**Zea mays PLASMODESMATA CALLOSE-BINDING PROTEIN 5 (ZEAMMB73_Zm00001d022242)**

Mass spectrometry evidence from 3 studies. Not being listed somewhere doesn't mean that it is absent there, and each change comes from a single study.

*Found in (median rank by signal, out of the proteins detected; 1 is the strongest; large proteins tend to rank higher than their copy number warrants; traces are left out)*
- leaf (Zea mays with Bipolaris maydis) | no. 370 of 680 (1 study)
- leaf | no. 690 of 1700 (1 study)

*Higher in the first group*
- low nitrogen (10% N) vs high nitrogen (100% N), in leaves of popcorn inbred line P2 (high nitrogen use efficiency) at V6 stage: 3.2x (n=3)